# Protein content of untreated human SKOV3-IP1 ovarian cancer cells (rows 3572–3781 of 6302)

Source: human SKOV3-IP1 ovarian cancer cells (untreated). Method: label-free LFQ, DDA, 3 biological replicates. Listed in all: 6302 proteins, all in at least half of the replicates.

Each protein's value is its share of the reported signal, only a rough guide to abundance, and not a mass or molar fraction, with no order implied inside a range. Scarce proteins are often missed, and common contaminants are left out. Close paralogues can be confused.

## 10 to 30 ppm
{"gene name": "ABL2", "name": "Tyrosine-protein kinase ABL2"}
{"gene name": "ABRACL", "name": "Costars family protein ABRACL"}
{"gene name": "ACAP2", "name": "Arf-GAP with coiled-coil, ANK repeat and PH domain-containing protein 2"}
{"gene name": "ACOX3", "name": "Peroxisomal acyl-coenzyme A oxidase 3"}
{"gene name": "ADGRE5", "name": "Adhesion G protein-coupled receptor E5"}
{"gene name": "AGTRAP", "name": "Type-1 angiotensin II receptor-associated protein"}
{"gene name": "AIFM2", "name": "Ferroptosis suppressor protein 1"}
{"gene name": "AKT1", "name": "RAC-alpha serine/threonine-protein kinase"}
{"gene name": "ANKRD52", "name": "Serine/threonine-protein phosphatase 6 regulatory ankyrin repeat subunit C"}
{"gene name": "ANO10", "name": "Anoctamin-10"}
{"gene name": "APOO", "name": "MICOS complex subunit MIC26"}
{"gene name": "APOOL", "name": "MICOS complex subunit MIC27"}
{"gene name": "ARID1B", "name": "AT-rich interactive domain-containing protein 1B"}
{"gene name": "ARID4B", "name": "AT-rich interactive domain-containing protein 4B"}
{"gene name": "ARMC10", "name": "Armadillo repeat-containing protein 10"}
{"gene name": "ATE1", "name": "Arginyl-tRNA--protein transferase 1"}
{"gene name": "ATG4B", "name": "Cysteine protease ATG4B"}
{"gene name": "BAZ2A", "name": "Bromodomain adjacent to zinc finger domain protein 2A"}
{"gene name": "BID", "name": "BH3-interacting domain death agonist"}
{"gene name": "BLM", "name": "RecQ-like DNA helicase BLM"}
{"gene name": "BSDC1", "name": "BSD domain-containing protein 1"}
{"gene name": "C8orf33", "name": "UPF0488 protein C8orf33"}
{"gene name": "CALB1", "name": "Calbindin"}
{"gene name": "CAMSAP1", "name": "Calmodulin-regulated spectrin-associated protein 1"}
{"gene name": "CC2D1B", "name": "Coiled-coil and C2 domain-containing protein 1B"}
{"gene name": "CCNK", "name": "Cyclin-K"}
{"gene name": "CDC16", "name": "Cell division cycle protein 16 homolog"}
{"gene name": "CDC34", "name": "Ubiquitin-conjugating enzyme E2 R1"}
{"gene name": "CDC42EP4", "name": "Cdc42 effector protein 4"}
{"gene name": "CDK6", "name": "Cyclin-dependent kinase 6"}
{"gene name": "CEP78", "name": "Centrosomal protein of 78 kDa"}
{"gene name": "CGGBP1", "name": "CGG triplet repeat-binding protein 1"}
{"gene name": "CHD8", "name": "Chromodomain-helicase-DNA-binding protein 8"}
{"gene name": "CLPB", "name": "Mitochondrial disaggregase"}
{"gene name": "CNOT7", "name": "CCR4-NOT transcription complex subunit 7"}
{"gene name": "COL4A1", "name": "Collagen alpha-1(IV) chain"}
{"gene name": "COX7A2L", "name": "Cytochrome c oxidase subunit 7A2-like, mitochondrial"}
{"gene name": "CTDSPL2", "name": "CTD small phosphatase-like protein 2"}
{"gene name": "CUSTOS", "name": "Protein CUSTOS"}
{"gene name": "DBR1", "name": "Lariat debranching enzyme"}
{"gene name": "DCAF1", "name": "DDB1- and CUL4-associated factor 1"}
{"gene name": "DCP1A", "name": "mRNA-decapping enzyme 1A"}
{"gene name": "DCTN5", "name": "Dynactin subunit 5"}
{"gene name": "DENND4C", "name": "DENN domain-containing protein 4C"}
{"gene name": "DIAPH2", "name": "Protein diaphanous homolog 2"}
{"gene name": "DICER1", "name": "Endoribonuclease Dicer"}
{"gene name": "DNAJC21", "name": "DnaJ homolog subfamily C member 21"}
{"gene name": "DUSP12", "name": "Dual specificity protein phosphatase 12"}
{"gene name": "EHBP1", "name": "EH domain-binding protein 1"}
{"gene name": "EIF4EBP1", "name": "Eukaryotic translation initiation factor 4E-binding protein 1"}
{"gene name": "ELOA", "name": "Elongin-A"}
{"gene name": "EMC3", "name": "ER membrane protein complex subunit 3"}
{"gene name": "EML1", "name": "Echinoderm microtubule-associated protein-like 1"}
{"gene name": "ENO3", "name": "Beta-enolase"}
{"gene name": "EPB41L5", "name": "Band 4.1-like protein 5"}
{"gene name": "EPDR1", "name": "Mammalian ependymin-related protein 1"}
{"gene name": "FADD", "name": "FAS-associated death domain protein"}
{"gene name": "FAM91A1", "name": "Protein FAM91A1"}
{"gene name": "FBLIM1", "name": "Filamin-binding LIM protein 1"}
{"gene name": "FLNC", "name": "Filamin-C"}
{"gene name": "FN3K", "name": "Fructosamine-3-kinase"}
{"gene name": "FOXK2", "name": "Forkhead box protein K2"}
{"gene name": "GABPA", "name": "GA-binding protein alpha chain"}
{"gene name": "GADD45GIP1", "name": "Large ribosomal subunit protein mL64"}
{"gene name": "GEMIN6", "name": "Gem-associated protein 6"}
{"gene name": "GGA1", "name": "ADP-ribosylation factor-binding protein GGA1"}
{"gene name": "GNAQ", "name": "Guanine nucleotide-binding protein G(q) subunit alpha"}
{"gene name": "GOLPH3", "name": "Golgi phosphoprotein 3"}
{"gene name": "GORAB", "name": "RAB6-interacting golgin"}
{"gene name": "GPN1", "name": "GPN-loop GTPase 1"}
{"gene name": "GSDME", "name": "Gasdermin-E"}
{"gene name": "GSTZ1", "name": "Maleylacetoacetate isomerase"}
{"gene name": "GTSE1", "name": "G2 and S phase-expressed protein 1"}
{"gene name": "HIRIP3", "name": "HIRA-interacting protein 3"}
{"gene name": "HOMER3", "name": "Homer protein homolog 3"}
{"gene name": "HPCAL1/HPCA/NCALD", "name": "Hippocalcin-like protein 1"}
{"gene name": "IMP3", "name": "U3 small nucleolar ribonucleoprotein protein IMP3"}
{"gene name": "INTS13", "name": "Integrator complex subunit 13"}
{"gene name": "INTS7", "name": "Integrator complex subunit 7"}
{"gene name": "ISCU", "name": "Iron-sulfur cluster assembly enzyme ISCU"}
{"gene name": "JAGN1", "name": "Protein jagunal homolog 1"}
{"gene name": "KATNB1", "name": "Katanin p80 WD40 repeat-containing subunit B1"}
{"gene name": "LAMTOR2", "name": "Ragulator complex protein LAMTOR2"}
{"gene name": "LRIF1", "name": "Ligand-dependent nuclear receptor-interacting factor 1"}
{"gene name": "LRRC8A", "name": "Volume-regulated anion channel subunit LRRC8A"}
{"gene name": "LRWD1", "name": "Leucine-rich repeat and WD repeat-containing protein 1"}
{"gene name": "MAD1L1", "name": "Mitotic spindle assembly checkpoint protein MAD1"}
{"gene name": "MADD", "name": "MAP kinase-activating death domain protein"}
{"gene name": "MAGT1", "name": "Dolichyl-diphosphooligosaccharide--protein glycosyltransferase subunit MAGT1"}
{"gene name": "MAK16", "name": "Protein MAK16 homolog"}
{"gene name": "MAL2", "name": "Protein MAL2"}
{"gene name": "MAP2K7", "name": "Dual specificity mitogen-activated protein kinase kinase 7"}
{"gene name": "MAP3K20", "name": "Mitogen-activated protein kinase kinase kinase 20"}
{"gene name": "MARK3", "name": "MAP/microtubule affinity-regulating kinase 3"}
{"gene name": "MAX", "name": "Protein max"}
{"gene name": "MED13", "name": "Mediator of RNA polymerase II transcription subunit 13"}
{"gene name": "MED16", "name": "Mediator of RNA polymerase II transcription subunit 16"}
{"gene name": "MED18", "name": "Mediator of RNA polymerase II transcription subunit 18"}
{"gene name": "MELK", "name": "Maternal embryonic leucine zipper kinase"}
{"gene name": "METTL21A", "name": "Protein N-lysine methyltransferase METTL21A"}
{"gene name": "MFGE8", "name": "Lactadherin"}
{"gene name": "MFN1", "name": "Mitofusin-1"}
{"gene name": "MGME1", "name": "Mitochondrial genome maintenance exonuclease 1"}
{"gene name": "MRPL30", "name": "Large ribosomal subunit protein uL30m"}
{"gene name": "MRPS6", "name": "Small ribosomal subunit protein bS6m"}
{"gene name": "NAA30", "name": "N-alpha-acetyltransferase 30"}
{"gene name": "NBAS", "name": "NBAS subunit of NRZ tethering complex"}
{"gene name": "NCS1", "name": "Neuronal calcium sensor 1"}
{"gene name": "NDUFAF7", "name": "Protein arginine methyltransferase NDUFAF7, mitochondrial"}
{"gene name": "NDUFB1", "name": "NADH dehydrogenase [ubiquinone] 1 beta subcomplex subunit 1"}
{"gene name": "NDUFB8", "name": "NADH dehydrogenase [ubiquinone] 1 beta subcomplex subunit 8, mitochondrial"}
{"gene name": "NDUFS8", "name": "NADH dehydrogenase [ubiquinone] iron-sulfur protein 8, mitochondrial"}
{"gene name": "NEDD4", "name": "E3 ubiquitin-protein ligase NEDD4"}
{"gene name": "NFIC", "name": "Nuclear factor 1 C-type"}
{"gene name": "NFYC", "name": "Nuclear transcription factor Y subunit gamma"}
{"gene name": "NIPSNAP2", "name": "Protein NipSnap homolog 2"}
{"gene name": "NMNAT1", "name": "Nicotinamide/nicotinic acid mononucleotide adenylyltransferase 1"}
{"gene name": "NSD2", "name": "Histone-lysine N-methyltransferase NSD2"}
{"gene name": "NSD3", "name": "Histone-lysine N-methyltransferase NSD3"}
{"gene name": "NSMAF", "name": "Protein FAN"}
{"gene name": "NSRP1", "name": "Nuclear speckle splicing regulatory protein 1"}
{"gene name": "NTMT1", "name": "N-terminal Xaa-Pro-Lys N-methyltransferase 1"}
{"gene name": "NUDT12", "name": "NAD-capped RNA hydrolase NUDT12"}
{"gene name": "OGA", "name": "Protein O-GlcNAcase"}
{"gene name": "ORC6", "name": "Origin recognition complex subunit 6"}
{"gene name": "OSBPL1A", "name": "Oxysterol-binding protein-related protein 1"}
{"gene name": "PAAF1", "name": "Proteasomal ATPase-associated factor 1"}
{"gene name": "PAK1", "name": "Serine/threonine-protein kinase PAK 1"}
{"gene name": "PBXIP1", "name": "Pre-B-cell leukemia transcription factor-interacting protein 1"}
{"gene name": "PCK2", "name": "Phosphoenolpyruvate carboxykinase [GTP], mitochondrial"}
{"gene name": "PEX11B", "name": "Peroxisomal membrane protein 11B"}
{"gene name": "PHLDB1", "name": "Pleckstrin homology-like domain family B member 1"}
{"gene name": "PIGG", "name": "GPI ethanolamine phosphate transferase 2, catalytic subunit"}
{"gene name": "PIP5K1A", "name": "Phosphatidylinositol 4-phosphate 5-kinase type-1 alpha"}
{"gene name": "PISD", "name": "Phosphatidylserine decarboxylase proenzyme, mitochondrial"}
{"gene name": "PLD3", "name": "5'-3' exonuclease PLD3"}
{"gene name": "PLEKHA6", "name": "Pleckstrin homology domain-containing family A member 6"}
{"gene name": "POLD3", "name": "DNA polymerase delta subunit 3"}
{"gene name": "POLE", "name": "DNA polymerase epsilon catalytic subunit A"}
{"gene name": "POLR1D", "name": "DNA-directed RNA polymerases I and III subunit RPAC2"}
{"gene name": "POLR2G", "name": "DNA-directed RNA polymerase II subunit RPB7"}
{"gene name": "POLR2L", "name": "DNA-directed RNA polymerases I, II, and III subunit RPABC5"}
{"gene name": "PON2", "name": "Serum paraoxonase/arylesterase 2"}
{"gene name": "PPIL2", "name": "RING-type E3 ubiquitin-protein ligase PPIL2"}
{"gene name": "PPP2R5C", "name": "Serine/threonine-protein phosphatase 2A 56 kDa regulatory subunit gamma isoform"}
{"gene name": "PRPSAP2", "name": "Phosphoribosyl pyrophosphate synthase-associated protein 2"}
{"gene name": "PRUNE1", "name": "Exopolyphosphatase PRUNE1"}
{"gene name": "RAB22A", "name": "Ras-related protein Rab-22A"}
{"gene name": "RAB5B", "name": "Ras-related protein Rab-5B"}
{"gene name": "RANBP10", "name": "Ran-binding protein 10"}
{"gene name": "RASA1", "name": "Ras GTPase-activating protein 1"}
{"gene name": "RHOF", "name": "Rho-related GTP-binding protein RhoF"}
{"gene name": "RHOT1", "name": "Mitochondrial Rho GTPase 1"}
{"gene name": "RNASEH2B", "name": "Ribonuclease H2 subunit B"}
{"gene name": "RPP38", "name": "Ribonuclease P protein subunit p38"}
{"gene name": "RPUSD2", "name": "Pseudouridylate synthase RPUSD2"}
{"gene name": "RRAS", "name": "Ras-related protein R-Ras"}
{"gene name": "RSRC2", "name": "Arginine/serine-rich coiled-coil protein 2"}
{"gene name": "SCAMP2", "name": "Secretory carrier-associated membrane protein 2"}
{"gene name": "SELENOO", "name": "Protein adenylyltransferase SelO, mitochondrial"}
{"gene name": "SERPINB8", "name": "Serpin B8"}
{"gene name": "SIRT5", "name": "NAD-dependent protein deacylase sirtuin-5, mitochondrial"}
{"gene name": "SLC35E1", "name": "Solute carrier family 35 member E1"}
{"gene name": "SLC4A7", "name": "Sodium bicarbonate cotransporter 3"}
{"gene name": "SLX9", "name": "Ribosome biogenesis protein SLX9 homolog"}
{"gene name": "SNF8", "name": "Vacuolar-sorting protein SNF8"}
{"gene name": "SOWAHC", "name": "Ankyrin repeat domain-containing protein SOWAHC"}
{"gene name": "SPAG1", "name": "Sperm-associated antigen 1"}
{"gene name": "SPC25", "name": "Kinetochore protein Spc25"}
{"gene name": "SPG7", "name": "Mitochondrial inner membrane m-AAA protease component paraplegin"}
{"gene name": "SPINT2", "name": "Kunitz-type protease inhibitor 2"}
{"gene name": "SRA1", "name": "Steroid receptor RNA activator 1"}
{"gene name": "SRBD1", "name": "S1 RNA-binding domain-containing protein 1"}
{"gene name": "SRGAP2/SRGAP2B", "name": "SLIT-ROBO Rho GTPase-activating protein 2"}
{"gene name": "SRP19", "name": "Signal recognition particle 19 kDa protein"}
{"gene name": "SS18", "name": "Protein SSXT"}
{"gene name": "SSR3", "name": "Translocon-associated protein subunit gamma"}
{"gene name": "SVIL", "name": "Supervillin"}
{"gene name": "SYF2", "name": "Pre-mRNA-splicing factor SYF2"}
{"gene name": "TATDN1", "name": "Deoxyribonuclease TATDN1"}
{"gene name": "TBC1D23", "name": "TBC1 domain family member 23"}
{"gene name": "TBK1", "name": "Serine/threonine-protein kinase TBK1"}
{"gene name": "TET1", "name": "Methylcytosine dioxygenase TET1"}
{"gene name": "TIMM8A", "name": "Mitochondrial import inner membrane translocase subunit Tim8 A"}
{"gene name": "TLK2", "name": "Serine/threonine-protein kinase tousled-like 2"}
{"gene name": "TMEM14C", "name": "Transmembrane protein 14C"}
{"gene name": "TMF1", "name": "TATA element modulatory factor"}
{"gene name": "TOR1B", "name": "Torsin-1B"}
{"gene name": "TPMT", "name": "Thiopurine S-methyltransferase"}
{"gene name": "TRAF2", "name": "TNF receptor-associated factor 2"}
{"gene name": "TRRAP", "name": "Transformation/transcription domain-associated protein"}
{"gene name": "TSTD1", "name": "Thiosulfate:glutathione sulfurtransferase"}
{"gene name": "TXNL4A", "name": "Thioredoxin-like protein 4A"}
{"gene name": "UBE2D4/UBE2D1", "name": "Ubiquitin-conjugating enzyme E2 D4"}
{"gene name": "UBE2G2", "name": "Ubiquitin-conjugating enzyme E2 G2"}
{"gene name": "UBL4A", "name": "Ubiquitin-like protein 4A"}
{"gene name": "UBR7", "name": "Putative E3 ubiquitin-protein ligase UBR7"}
{"gene name": "UNC119B", "name": "Protein unc-119 homolog B"}
{"gene name": "USP11", "name": "Ubiquitin carboxyl-terminal hydrolase 11"}
{"gene name": "USP32", "name": "Ubiquitin carboxyl-terminal hydrolase 32"}
{"gene name": "VANGL1", "name": "Vang-like protein 1"}
{"gene name": "VPS13A", "name": "Intermembrane lipid transfer protein VPS13A"}
{"gene name": "VPS33A", "name": "Vacuolar protein sorting-associated protein 33A"}
{"gene name": "VPS35L", "name": "VPS35 endosomal protein-sorting factor-like"}
{"gene name": "YJU2", "name": "Splicing factor YJU2"}
{"gene name": "YRDC", "name": "Threonylcarbamoyl-AMP synthase"}
{"gene name": "ZBTB8OS", "name": "Protein archease"}
{"gene name": "ZC3HAV1L", "name": "Zinc finger CCCH-type antiviral protein 1-like"}
{"gene name": "ZMYM3", "name": "Zinc finger MYM-type protein 3"}
{"gene name": "ZNRD2", "name": "Protein ZNRD2"}